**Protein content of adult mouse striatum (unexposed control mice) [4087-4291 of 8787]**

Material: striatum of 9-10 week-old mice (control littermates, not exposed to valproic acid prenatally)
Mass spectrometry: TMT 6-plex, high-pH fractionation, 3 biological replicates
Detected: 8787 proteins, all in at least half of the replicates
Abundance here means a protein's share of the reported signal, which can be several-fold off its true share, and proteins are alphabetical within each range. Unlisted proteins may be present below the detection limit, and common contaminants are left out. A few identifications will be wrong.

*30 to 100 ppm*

Acbd5
Adam9
Adck5
Afap1
Aff4
Afg3l1
Ago3
Agpat1
Amot
Anapc7
Ankrd13d
Arf4
Arhgef1
Asphd2
Atg3
Atp11a
Atp11c
Atrnl1
Borcs5
Bpgm
Cacng3
Carmil3
Ccdc43
Ccdc85c
Cdc40
Cetn2
Chd8
Clcc1
Cnot2
Cnot9
Commd5
Commd9
Cpped1
Crabp1
Cryl1
Ctc1
D2hgdh
Daglb
Dhcr7
Dph1
Dpm1
Dtx3
Dus3l
Ecsit
Efnb1
Eif4enif1
Elavl4
Emc8
Entpd2
Eogt
Ep400
Ercc4
Exd2
Fars2
Fig4
Flywch1
Ftl1
Fundc2
Gabrb2
Gabrb3
Gar1
Gas2
Gas2l1
Gdap2
Gfm2
Ggct
Gng4
Gng5
Gns
Golm2
Gosr1
Gpc5
Gpr162
Gprasp2
Gpt
Grsf1
Gsdme
H2az1
Hcn3
Hdhd5
Heph
Hmgn2
Hmgn3
Inpp5b
IntS13
Ints7
Ipcef1
Ipo11
Islr2
Kank2
Kcnj4
Kcnn3
Kctd3
Keap1
Kifc2
Ldhd
Lig3
Lingo3
Lipe
Lrch2
Lrrtm1
Luc7l
Map3k13
Mapk8
Mapkbp1
Mocs3
Morc2a
Mospd2
Mrpl41
Mrps23
Msra
Mtnd5
Mtss2
Mvb12b
Myadm
Myorg
Ndufaf5
Neurl4
Nfat5
Nlgn1
Npc2
Npr2
Nrn1
Nrp2
Nt5c3b
Nup35
Pank2
Paox
Papola
Parl
Pcnx3
Pdcd11
Pdcd4
Pde12
Pex19
Plxdc2
Pnkp
Poldip2
Poldip3
Polrmt
Ppm1l
Ppp3cc
Praf2
Prkag1
Prkci
Prom1
Ptrh2
Q3UE31 (Uncharacterized protein KIAA0930 homolog)
Rad21
Rbm5
Rbmxl1
Rhobtb2
Rhot2
Rmdn1
Rprd1b
Rps29
Rrp1
Rsbn1
Rtn4ip1
Rundc3b
Scfd2
Setd2
Setd7
Sgsm3
Sh3rf2
Shd
Sirt5
Slc24a4
Slc25a14
Slc38a1
Smpd2
Snapin
Snf8
Sntb2
Snupn
Snx17
Sowaha
Sptlc2
Ssh2
Stau1
Strip1
Stx17
Stx6
Svip
Syne2
Syvn1
Tbcel
Tex264
Thumpd3
Tmed9
Tmem132a
Tmem35a
Tsr2
Ttpal
Tubg2
Ulk1
Vasp
Wapl
Wdr35
Xpo6
Xxylt1
Zfp37
Zfyve19
Zmym3
Znf598